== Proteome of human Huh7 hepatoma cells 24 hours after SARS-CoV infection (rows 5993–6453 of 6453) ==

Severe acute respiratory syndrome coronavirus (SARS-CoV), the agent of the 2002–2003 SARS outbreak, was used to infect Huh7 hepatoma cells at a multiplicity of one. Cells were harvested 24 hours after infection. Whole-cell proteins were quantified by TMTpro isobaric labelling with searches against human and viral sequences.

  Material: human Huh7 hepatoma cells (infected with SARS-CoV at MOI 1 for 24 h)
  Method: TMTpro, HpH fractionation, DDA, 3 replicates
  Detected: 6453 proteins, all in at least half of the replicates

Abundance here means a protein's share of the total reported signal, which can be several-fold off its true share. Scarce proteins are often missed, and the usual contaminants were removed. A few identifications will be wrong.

gene	protein_name	share (ppm)
SP140L	Nuclear body protein SP140-like protein	4.3
CLN6	Ceroid-lipofuscinosis neuronal protein 6	4.3
PPP1R13L	RelA-associated inhibitor	4.3
NCBP2AS2	Protein NCBP2AS2	4.3
SLC35E1	Solute carrier family 35 member E1	4.3
ZHX1	Zinc fingers and homeoboxes protein 1	4.3
CHMP3	Charged multivesicular body protein 3	4.2
SLC38A6	Solute carrier family 38 member 6	4.2
PTPRG	Receptor-type tyrosine-protein phosphatase gamma	4.2
GCHFR	GTP cyclohydrolase 1 feedback regulatory protein	4.2
BICRA	BRD4-interacting chromatin-remodeling complex-associated protein	4.2
TMED8	Protein TMED8	4.2
YIF1A	Protein YIF1A	4.2
RMI1	RecQ-mediated genome instability protein 1	4.2
GULP1	PTB domain-containing engulfment adapter protein 1	4.2
TMEM53	Transmembrane protein 53	4.2
COX11	Cytochrome c oxidase assembly protein COX11, mitochondrial	4.2
IFRD2	Interferon-related developmental regulator 2	4.2
ZNF14	Zinc finger protein 14	4.1
COL6A1	Collagen alpha-1(VI) chain	4.1
DCAF6	DDB1- and CUL4-associated factor 6	4.1
TIMELESS	Protein timeless homolog	4.1
TJAP1	Tight junction-associated protein 1	4.1
GREB1	Protein GREB1	4.1
TUBAL3	Tubulin alpha chain-like 3	4.1
CAMLG	Guided entry of tail-anchored proteins factor CAMLG	4.1
NEK3	Serine/threonine-protein kinase Nek3	4.1
DCAF10	DDB1- and CUL4-associated factor 10	4.1
FAM185A	Protein FAM185A	4.1
ZNF668	Zinc finger protein 668	4.1
SPRY4	Protein sprouty homolog 4	4.1
LRCH1	Leucine-rich repeat and calponin homology domain-containing protein 1	4.1
HOMER1	Homer protein homolog 1	4.1
DUSP6	Dual specificity protein phosphatase 6	4.1
ZHX3	Zinc fingers and homeoboxes protein 3	4.1
LRRC41	Leucine-rich repeat-containing protein 41	4
UBR7	Putative E3 ubiquitin-protein ligase UBR7	4
KDM6B	Lysine-specific demethylase 6B	4
RRN3	RNA polymerase I-specific transcription initiation factor RRN3	4
AMMECR1L	AMMECR1-like protein	4
RAD51AP1	RAD51-associated protein 1	4
PHLDB3	Pleckstrin homology-like domain family B member 3	4
BANP	Protein BANP	4
UEVLD	Ubiquitin-conjugating enzyme E2 variant 3	4
FAM50B	Protein FAM50B	4
ZNF219	Zinc finger protein 219	3.9
PPP1R12B	Protein phosphatase 1 regulatory subunit 12B	3.9
SHROOM1	Protein Shroom1	3.9
CLASRP	CLK4-associating serine/arginine rich protein	3.9
TEAD1	Transcriptional enhancer factor TEF-1	3.9
SUPT20H	Transcription factor SPT20 homolog	3.9
RNF169	E3 ubiquitin-protein ligase RNF169	3.9
MYO19	Unconventional myosin-XIX	3.9
RALGAPA1	Ral GTPase-activating protein subunit alpha-1	3.9
NSUN6	tRNA (cytosine(72)-C(5))-methyltransferase NSUN6	3.9
GNPDA2	Glucosamine-6-phosphate deaminase 2	3.9
TTC21B	Tetratricopeptide repeat protein 21B	3.9
ACOX2	Peroxisomal acyl-coenzyme A oxidase 2	3.9
KDM2B	Lysine-specific demethylase 2B	3.9
DENND1A	DENN domain-containing protein 1A	3.9
ETV6	Transcription factor ETV6	3.9
HDAC8	Histone deacetylase 8	3.9
MRPS21	Small ribosomal subunit protein bS21m	3.8
DEPTOR	DEP domain-containing mTOR-interacting protein	3.8
ASF1B	Histone chaperone ASF1B	3.8
EDRF1	Erythroid differentiation-related factor 1	3.8
TSC22D1	TSC22 domain family protein 1	3.8
NOS1AP	Carboxyl-terminal PDZ ligand of neuronal nitric oxide synthase protein	3.8
SPTLC2	Serine palmitoyltransferase 2	3.8
MED13	Mediator of RNA polymerase II transcription subunit 13	3.8
PHC3	Polyhomeotic-like protein 3	3.8
CENPT	Centromere protein T	3.8
DTNBP1	Dysbindin	3.8
MACROD1	ADP-ribose glycohydrolase MACROD1	3.8
BPGM	Bisphosphoglycerate mutase	3.8
AP5B1	AP-5 complex subunit beta-1	3.8
NR2C2	Nuclear receptor subfamily 2 group C member 2	3.8
DUSP11	RNA/RNP complex-1-interacting phosphatase	3.8
MTNAP1	Mitochondrial nucleoid-associated protein 1	3.7
NECAP1	Adaptin ear-binding coat-associated protein 1	3.7
CD14	Monocyte differentiation antigen CD14	3.7
TRAPPC11	Trafficking protein particle complex subunit 11	3.7
ZNFX1	NFX1-type zinc finger-containing protein 1	3.7
RPP25	Ribonuclease P protein subunit p25	3.7
GRAMD4	GRAM domain-containing protein 4	3.7
MOCS2	Molybdopterin synthase catalytic subunit	3.7
CENPU	Centromere protein U	3.7
ZNF670	Zinc finger protein 670	3.7
IFI35	Interferon-induced 35 kDa protein	3.7
NOL4L	Nucleolar protein 4-like	3.7
RBMS2	RNA-binding motif, single-stranded-interacting protein 2	3.7
GDPD3	Lysophospholipase D GDPD3	3.6
SMIM7	Small integral membrane protein 7	3.6
ESRRA	Steroid hormone receptor ERR1	3.6
CPE	Carboxypeptidase E	3.6
SLC25A26	Mitochondrial S-adenosylmethionine carrier protein	3.6
IMUP	Immortalization up-regulated protein	3.6
TUBB1	Tubulin beta-1 chain	3.6
CALCOCO1	Calcium-binding and coiled-coil domain-containing protein 1	3.6
FAM241A	Uncharacterized protein FAM241A	3.5
GPN1	GPN-loop GTPase 1	3.5
APC	Adenomatous polyposis coli protein	3.5
ZNF652	Zinc finger protein 652	3.5
ZNF655	Zinc finger protein 655	3.5
ARB2A	Cotranscriptional regulator ARB2A	3.5
KLHDC8B	Kelch domain-containing protein 8B	3.5
PPP3CC	Serine/threonine-protein phosphatase 2B catalytic subunit gamma isoform	3.5
CAMSAP3	Calmodulin-regulated spectrin-associated protein 3	3.5
ARHGEF5	Rho guanine nucleotide exchange factor 5	3.5
TASP1	Threonine aspartase 1	3.5
MX2	Interferon-induced GTP-binding protein Mx2	3.5
ZDHHC6	Palmitoyltransferase ZDHHC6	3.5
NCOA3	Nuclear receptor coactivator 3	3.5
PLD2	Phospholipase D2	3.5
JMJD8	JmjC domain-containing protein 8	3.4
CIAO2A	Cytosolic iron-sulfur assembly component 2A	3.4
INTS15	Integrator complex subunit 15	3.4
CYP3A5	Cytochrome P450 3A5	3.4
MAZ	Myc-associated zinc finger protein	3.4
PANK3	Pantothenate kinase 3	3.4
SCAPER	S phase cyclin A-associated protein in the endoplasmic reticulum	3.4
MTRF1	Peptide chain release factor 1, mitochondrial	3.4
TTC7A	Tetratricopeptide repeat protein 7A	3.4
TSEN2	tRNA-splicing endonuclease subunit Sen2	3.4
HELZ2	3'-5' exoribonuclease HELZ2	3.4
PALMD	Palmdelphin	3.4
RP9	Retinitis pigmentosa 9 protein	3.4
PPP3CB	Serine/threonine-protein phosphatase 2B catalytic subunit beta isoform	3.4
CCNDBP1	Cyclin-D1-binding protein 1	3.3
B3GNT8	UDP-GlcNAc:betaGal beta-1,3-N-acetylglucosaminyltransferase 8	3.3
SNUPN	Snurportin-1	3.3
DICER1	Endoribonuclease Dicer	3.3
VLDLR	Very low-density lipoprotein receptor	3.3
ZNF552	Zinc finger protein 552	3.3
PFKFB2	6-phosphofructo-2-kinase/fructose-2,6-bisphosphatase 2	3.3
RAB3C	Ras-related protein Rab-3C	3.3
MEMO1	Protein MEMO1	3.3
GBP1	Guanylate-binding protein 1	3.3
ST3GAL1	CMP-N-acetylneuraminate-beta-galactosamide-alpha-2,3-sialyltransferase 1	3.3
SH3PXD2A	SH3 and PX domain-containing protein 2A	3.3
GPRIN3	G protein-regulated inducer of neurite outgrowth 3	3.3
ABR	Active breakpoint cluster region-related protein	3.2
TTC14	Tetratricopeptide repeat protein 14	3.2
TMEM248	Transmembrane protein 248	3.2
TULP3	Tubby-related protein 3	3.2
MRGBP	MRG/MORF4L-binding protein	3.2
SRXN1	Sulfiredoxin-1	3.2
COX10	Protoheme IX farnesyltransferase, mitochondrial	3.2
NKAPL	NKAP-like protein	3.2
NCKAP5L	Nck-associated protein 5-like	3.2
MAPK7	Mitogen-activated protein kinase 7	3.2
LDB1	LIM domain-binding protein 1	3.2
PDGFRA	Platelet-derived growth factor receptor alpha	3.2
AFG1L	AFG1-like ATPase	3.2
FIRRM	FIGNL1-interacting regulator of recombination and mitosis	3.1
CTSF	Cathepsin F	3.1
PPP1R3D	Protein phosphatase 1 regulatory subunit 3D	3.1
BCL7C	B-cell CLL/lymphoma 7 protein family member C	3.1
SPC25	Kinetochore protein Spc25	3.1
CEP250	Centrosome-associated protein CEP250	3.1
NAT1	Arylamine N-acetyltransferase 1	3.1
ATF7	Cyclic AMP-dependent transcription factor ATF-7	3
MAPRE3	Microtubule-associated protein RP/EB family member 3	3
C4BPA	C4b-binding protein alpha chain	3
TBCEL	Tubulin-specific chaperone cofactor E-like protein	3
SOX17	Transcription factor SOX-17	3
RHOC	Rho-related GTP-binding protein RhoC	3
GLRX2	Glutaredoxin-2, mitochondrial	3
NFKBIL1	NF-kappa-B inhibitor-like protein 1	3
EPB41L4B	Band 4.1-like protein 4B	3
C19orf25	UPF0449 protein C19orf25	3
HSP90AA2P	Heat shock protein HSP 90-alpha A2	3
F7	Coagulation factor VII	3
RETREG2	Reticulophagy regulator 2	3
H2BC5	Histone H2B type 1-D	3
NOTCH2	Neurogenic locus notch homolog protein 2	3
RUNDC1	RUN domain-containing protein 1	3
KDSR	3-ketodihydrosphingosine reductase	3
PFKFB3	6-phosphofructo-2-kinase/fructose-2,6-bisphosphatase 3	2.9
PAQR7	Membrane progestin receptor alpha	2.9
PGAP6	Post-GPI attachment to proteins factor 6	2.9
ALKBH1	Nucleic acid dioxygenase ALKBH1	2.9
PANK2	Pantothenate kinase 2, mitochondrial	2.9
PRKD3	Serine/threonine-protein kinase D3	2.9
GSTA4	Glutathione S-transferase A4	2.9
DOCK8	Dedicator of cytokinesis protein 8	2.9
SULT1A2	Sulfotransferase 1A2	2.9
VPS8	Vacuolar protein sorting-associated protein 8 homolog	2.9
ANK1	Ankyrin-1	2.9
ACTA1	Actin, alpha skeletal muscle	2.9
GPBP1L1	Vasculin-like protein 1	2.9
TMEM167A	Protein kish-A	2.9
CCT6B	T-complex protein 1 subunit zeta-2	2.9
TDRD3	Tudor domain-containing protein 3	2.9
KLHL25	Kelch-like protein 25	2.9
JUN	Transcription factor Jun	2.8
INO80C	INO80 complex subunit C	2.8
C5orf22	UPF0489 protein C5orf22	2.8
TXNDC15	Thioredoxin domain-containing protein 15	2.8
NEDD1	Protein NEDD1	2.8
ELF2	ETS-related transcription factor Elf-2	2.8
TMEM222	Transmembrane protein 222	2.8
TMEM128	Transmembrane protein 128	2.8
WASHC2C	WASH complex subunit 2C	2.8
TWNK	Twinkle mtDNA helicase	2.8
EDEM1	ER degradation-enhancing alpha-mannosidase-like protein 1	2.8
MMS22L	Protein MMS22-like	2.8
CENPK	Centromere protein K	2.8
NUDT8	Mitochondrial coenzyme A diphosphatase NUDT8	2.8
ZDHHC7	Palmitoyltransferase ZDHHC7	2.8
PWWP2A	PWWP domain-containing protein 2A	2.8
CLK1	Dual specificity protein kinase CLK1	2.8
CRTC2	CREB-regulated transcription coactivator 2	2.8
GCNT2	N-acetyllactosaminide beta-1,6-N-acetylglucosaminyl-transferase	2.8
RAPGEF6	Rap guanine nucleotide exchange factor 6	2.8
KANSL1	KAT8 regulatory NSL complex subunit 1	2.7
PRPF38B	Pre-mRNA-splicing factor 38B	2.7
IFI30	Gamma-interferon-inducible lysosomal thiol reductase	2.7
FPGS	Folylpolyglutamate synthase, mitochondrial	2.7
ORMDL3	ORM1-like protein 3	2.7
MTERF4	Transcription termination factor 4, mitochondrial	2.7
MADD	MAP kinase-activating death domain protein	2.7
MBIP	MAP3K12-binding inhibitory protein 1	2.7
GUCY2C	Guanylyl cyclase C	2.7
PLXNC1	Plexin-C1	2.7
MIGA1	Mitoguardin 1	2.6
ARHGAP21	Rho GTPase-activating protein 21	2.6
CSPP1	Centrosome and spindle pole-associated protein 1	2.6
KLF7	Krueppel-like factor 7	2.6
CACFD1	Calcium channel flower homolog	2.6
RAP2C	Ras-related protein Rap-2c	2.6
GALC	Galactocerebrosidase	2.6
MTMR12	Myotubularin-related protein 12	2.6
UBTD1	Ubiquitin domain-containing protein 1	2.6
APBB1IP	Amyloid beta A4 precursor protein-binding family B member 1-interacting protein	2.6
ZMAT5	Zinc finger matrin-type protein 5	2.6
ZNF689	Zinc finger protein 689	2.6
CENPI	Centromere protein I	2.6
ATG13	Autophagy-related protein 13	2.6
EBAG9	Receptor-binding cancer antigen expressed on SiSo cells	2.6
SLC37A3	Sugar phosphate exchanger 3	2.6
ACTN3	Alpha-actinin-3	2.6
RCOR2	REST corepressor 2	2.6
STK39	STE20/SPS1-related proline-alanine-rich protein kinase	2.5
NAPEPLD	N-acyl-phosphatidylethanolamine-hydrolyzing phospholipase D	2.5
ZNF445	Zinc finger protein 445	2.5
SLC2A4	Solute carrier family 2, facilitated glucose transporter member 4	2.5
LZTR1	Leucine-zipper-like transcriptional regulator 1	2.5
BRAP	BRCA1-associated protein	2.5
NR2F1	COUP transcription factor 1	2.5
TBC1D7	TBC1 domain family member 7	2.5
SMG7	Nonsense-mediated mRNA decay factor SMG7	2.5
KAT5	Histone acetyltransferase KAT5	2.5
FEM1B	Protein fem-1 homolog B	2.5
SLC12A6	Solute carrier family 12 member 6	2.4
CENPE	Centromere-associated protein E	2.4
CROT	Peroxisomal carnitine O-octanoyltransferase	2.4
ZSWIM8	Zinc finger SWIM domain-containing protein 8	2.4
MEX3D	RNA-binding protein MEX3D	2.4
NR2F2	COUP transcription factor 2	2.4
ETV3	ETS translocation variant 3	2.4
ABCG2	Broad substrate specificity ATP-binding cassette transporter ABCG2	2.4
HSPA6	Heat shock 70 kDa protein 6	2.4
CLK4	Dual specificity protein kinase CLK4	2.4
ZNHIT2	Zinc finger HIT domain-containing protein 2	2.4
RAB31	Ras-related protein Rab-31	2.4
SIKE1	Suppressor of IKBKE 1	2.4
RBMY1C	RNA-binding motif protein, Y chromosome, family 1 member C	2.4
AKIRIN2	Akirin-2	2.4
SPAST	Spastin	2.4
FIG4	Polyphosphoinositide phosphatase	2.4
ZNF768	Zinc finger protein 768	2.3
PTPRM	Receptor-type tyrosine-protein phosphatase mu	2.3
GIT2	ARF GTPase-activating protein GIT2	2.3
NOCT	Nocturnin	2.3
QSER1	Glutamine and serine-rich protein 1	2.3
TONSL	Tonsoku-like protein	2.3
STRIP2	Striatin-interacting protein 2	2.3
SBF2	Myotubularin-related protein 13	2.3
DPH2	2-(3-amino-3-carboxypropyl)histidine synthase subunit 2	2.3
CCDC71	Coiled-coil domain-containing protein 71	2.3
AMBRA1	Activating molecule in BECN1-regulated autophagy protein 1	2.3
CTDSP1	Carboxy-terminal domain RNA polymerase II polypeptide A small phosphatase 1	2.3
SHKBP1	SH3KBP1-binding protein 1	2.3
CEBPD	CCAAT/enhancer-binding protein delta	2.3
RPS6KB1	Ribosomal protein S6 kinase beta-1	2.3
MYH11	Myosin-11	2.3
CCDC85C	Coiled-coil domain-containing protein 85C	2.3
KLF12	Krueppel-like factor 12	2.3
ZNF417	Zinc finger protein 417	2.3
CCL20	C-C motif chemokine 20	2.2
EFHD1	EF-hand domain-containing protein D1	2.2
STYX	Serine/threonine/tyrosine-interacting protein	2.2
CBLB	E3 ubiquitin-protein ligase CBL-B	2.2
ARAF	Serine/threonine-protein kinase A-Raf	2.2
ZNF91	Zinc finger protein 91	2.2
CTDSPL	CTD small phosphatase-like protein	2.2
DIS3L	DIS3-like exonuclease 1	2.2
PHF20	PHD finger protein 20	2.2
ACVR2A	Activin receptor type-2A	2.2
ELF1	ETS-related transcription factor Elf-1	2.2
CEP350	Centrosome-associated protein 350	2.2
EPHB3	Ephrin type-B receptor 3	2.2
CCNT2	Cyclin-T2	2.2
DIP2A	Disco-interacting protein 2 homolog A	2.2
RNF168	E3 ubiquitin-protein ligase RNF168	2.2
MTSS2	Protein MTSS 2	2.2
JRKL	Jerky protein homolog-like	2.1
PLEKHA8	Pleckstrin homology domain-containing family A member 8	2.1
RBM7	RNA-binding protein 7	2.1
PEAK1	Inactive tyrosine-protein kinase PEAK1	2.1
CENPL	Centromere protein L	2.1
ZNF629	Zinc finger protein 629	2.1
GNA14	Guanine nucleotide-binding protein subunit alpha-14	2.1
TTF1	Transcription termination factor 1	2.1
TNFRSF10A	Tumor necrosis factor receptor superfamily member 10A	2.1
CENPQ	Centromere protein Q	2.1
FAM219A	Protein FAM219A	2.1
RASSF4	Ras association domain-containing protein 4	2.1
HIRIP3	HIRA-interacting protein 3	2.1
UBE2Q2	Ubiquitin-conjugating enzyme E2 Q2	2
CRYM	Ketimine reductase mu-crystallin	2
S1PR2	Sphingosine 1-phosphate receptor 2	2
LMBRD2	G-protein coupled receptor-associated protein LMBRD2	2
RIC8B	Chaperone Ric-8B	2
STXBP5	Syntaxin-binding protein 5	2
HSP90B2P	Putative endoplasmin-like protein	2
RIC1	Guanine nucleotide exchange factor subunit RIC1	2
TPCN1	Two pore channel protein 1	2
GATA4	Transcription factor GATA-4	2
NADSYN1	Glutamine-dependent NAD(+) synthetase	2
MED19	Mediator of RNA polymerase II transcription subunit 19	2
NRF1	Nuclear respiratory factor 1	2
BAHD1	Bromo adjacent homology domain-containing 1 protein	2
PTGIS	Prostacyclin synthase	1.9
CASD1	N-acetylneuraminate (7)9-O-acetyltransferase	1.9
ANKRD50	Ankyrin repeat domain-containing protein 50	1.9
TLE1	Transducin-like enhancer protein 1	1.9
SEPTIN4	Septin-4	1.9
ERP27	Endoplasmic reticulum resident protein 27	1.9
PCDHGB1	Protocadherin gamma-B1	1.9
POM121C	Nuclear envelope pore membrane protein POM 121C	1.9
ZBTB33	Transcriptional regulator Kaiso	1.9
PBX2	Pre-B-cell leukemia transcription factor 2	1.9
NMT2	Glycylpeptide N-tetradecanoyltransferase 2	1.9
PUM2	Pumilio homolog 2	1.9
GNAZ	Guanine nucleotide-binding protein G(z) subunit alpha	1.9
ATP6V1C2	V-type proton ATPase subunit C 2	1.9
SRSF12	Serine/arginine-rich splicing factor 12	1.9
L3MBTL3	Lethal(3)malignant brain tumor-like protein 3	1.9
LRP10	Low-density lipoprotein receptor-related protein 10	1.9
ABCC6	ATP-binding cassette sub-family C member 6	1.9
AGO2	Protein argonaute-2	1.8
PRR14L	Protein PRR14L	1.8
DPH1	2-(3-amino-3-carboxypropyl)histidine synthase subunit 1	1.8
SSBP3	Single-stranded DNA-binding protein 3	1.8
ZNF362	Zinc finger protein 362	1.8
TEAD4	Transcriptional enhancer factor TEF-3	1.8
STK35	Serine/threonine-protein kinase 35	1.8
WASF3	Actin-binding protein WASF3	1.8
LGR4	Leucine-rich repeat-containing G-protein coupled receptor 4	1.8
ARL6	ADP-ribosylation factor-like protein 6	1.8
ITSN2	Intersectin-2	1.7
ELAVL4	ELAV-like protein 4	1.7
TAF5L	TAF5-like RNA polymerase II p300/CBP-associated factor-associated factor 65 kDa subunit 5L	1.7
LTO1	Protein LTO1 homolog	1.7
SLC7A6	Y+L amino acid transporter 2	1.7
STK10	Serine/threonine-protein kinase 10	1.7
ZBTB17	Zinc finger and BTB domain-containing protein 17	1.7
CDS1	Phosphatidate cytidylyltransferase 1	1.6
ZNF708	Zinc finger protein 708	1.6
ACTR3B	Actin-related protein 3B	1.6
EHD3	EH domain-containing protein 3	1.6
SSH2	Protein phosphatase Slingshot homolog 2	1.6
RAB6B	Ras-related protein Rab-6B	1.6
ABHD5	1-acylglycerol-3-phosphate O-acyltransferase ABHD5	1.5
PRKAR1B	cAMP-dependent protein kinase type I-beta regulatory subunit	1.5
ZNHIT3	Zinc finger HIT domain-containing protein 3	1.5
GXYLT2	Glucoside xylosyltransferase 2	1.5
CCDC28A	Coiled-coil domain-containing protein 28A	1.5
MCM8	DNA helicase MCM8	1.5
PPP2R5B	Serine/threonine-protein phosphatase 2A 56 kDa regulatory subunit beta isoform	1.5
KHDRBS3	KH domain-containing, RNA-binding, signal transduction-associated protein 3	1.5
WDFY3	WD repeat and FYVE domain-containing protein 3	1.5
TRIM16	Tripartite motif-containing protein 16	1.4
JMY	Junction-mediating and -regulatory protein	1.4
DOLPP1	Dolichyldiphosphatase 1	1.4
EHD2	EH domain-containing protein 2	1.4
HLCS	Biotin--protein ligase	1.4
ZNF852	Zinc finger protein 852	1.4
STX10	Syntaxin-10	1.4
HDDC2	5'-deoxynucleotidase HDDC2	1.4
MLLT11	Protein AF1q	1.4
NFX1	Transcriptional repressor NF-X1	1.3
MCTS1	Malignant T-cell-amplified sequence 1	1.3
GUCD1	Protein GUCD1	1.3
HLA-H	Putative HLA class I histocompatibility antigen, alpha chain H	1.3
DAAM1	Disheveled-associated activator of morphogenesis 1	1.3
RFX2	DNA-binding protein RFX2	1.3
PGAP4	GPI-N-acetylgalactosamine transferase PGAP4	1.3
HPS5	BLOC-2 complex member HPS5	1.3
RB1CC1	RB1-inducible coiled-coil protein 1	1.3
ZNF568	Zinc finger protein 568	1.2
CKM	Creatine kinase M-type	1.2
USP9Y	Ubiquitin carboxyl-terminal hydrolase 9Y	1.2
ZFAND2B	AN1-type zinc finger protein 2B	1.2
HLA-F	HLA class I histocompatibility antigen, alpha chain F	1.2
LARP1B	La-related protein 1B	1.2
MTMR10	Myotubularin-related protein 10	1.1
MBTD1	MBT domain-containing protein 1	1.1
SELENOM	Selenoprotein M	1.1
FIGNL1	Fidgetin-like protein 1	1.1
ANAPC10	Anaphase-promoting complex subunit 10	1.1
ATP1A2	Sodium/potassium-transporting ATPase subunit alpha-2	1.1
SLC26A11	Sodium-independent sulfate anion transporter	1.1
KMT2C	Histone-lysine N-methyltransferase 2C	1.1
GFER	FAD-linked sulfhydryl oxidase ALR	1
STK25	Serine/threonine-protein kinase 25	1
ZMIZ2	Zinc finger MIZ domain-containing protein 2	1
AGTPBP1	Cytosolic carboxypeptidase 1	0.99
DOK1	Docking protein 1	0.99
LAMTOR2	Ragulator complex protein LAMTOR2	0.97
DOP1B	Protein DOP1B	0.94
RPLP0P6	Putative ribosomal protein uL10-like	0.94
VPS13D	Intermembrane lipid transfer protein VPS13D	0.92
KPNA5	Importin subunit alpha-6	0.91
SLC35D2	Nucleotide sugar transporter SLC35D2	0.91
CEP128	Centrosomal protein of 128 kDa	0.89
ATP1A4	Sodium/potassium-transporting ATPase subunit alpha-4	0.89
ABHD17A	Alpha/beta hydrolase domain-containing protein 17A	0.88
JUNB	Transcription factor JunB	0.86
TCP11L1	T-complex protein 11-like protein 1	0.85
PIK3CD	Phosphatidylinositol 4,5-bisphosphate 3-kinase catalytic subunit delta isoform	0.84
KLHL12	Kelch-like protein 12	0.81
ATP7A	Copper-transporting ATPase 1	0.77
SMAD2	Mothers against decapentaplegic homolog 2	0.77
PIAS2	E3 SUMO-protein ligase PIAS2	0.77
MCTS2	Malignant T-cell-amplified sequence 2	0.76
PLXNA2	Plexin-A2	0.73
MBL2	Mannose-binding protein C	0.73
UGT2A3	UDP-glucuronosyltransferase 2A3	0.69
ELAVL2	ELAV-like protein 2	0.68
ZFP64	Zinc finger protein 64	0.67
RAPGEF1	Rap guanine nucleotide exchange factor 1	0.67
EPB41L1	Band 4.1-like protein 1	0.66
ANKRD44	Serine/threonine-protein phosphatase 6 regulatory ankyrin repeat subunit B	0.65
ANP32D	Acidic leucine-rich nuclear phosphoprotein 32 family member D	0.63
PNPLA4	Patatin-like phospholipase domain-containing protein 4	0.63
MAPKAPK3	MAP kinase-activated protein kinase 3	0.58
NCOR2	Nuclear receptor corepressor 2	0.56
ATG2B	Autophagy-related protein 2 homolog B	0.53
CBR3	Carbonyl reductase [NADPH] 3	0.5
ING1	Inhibitor of growth protein 1	0.49
CHD6	Chromodomain-helicase-DNA-binding protein 6	0.49
SLC4A10	Sodium-driven chloride bicarbonate exchanger	0.49
RPL22L1	Ribosomal protein eL22-like	0.45
EHBP1L1	EH domain-binding protein 1-like protein 1	0.42
ATP2A1	Sarcoplasmic/endoplasmic reticulum calcium ATPase 1	0.35
MYO18B	Unconventional myosin-XVIIIb	0.31
PRKACG	cAMP-dependent protein kinase catalytic subunit gamma	0.3
FMNL3	Formin-like protein 3	0.25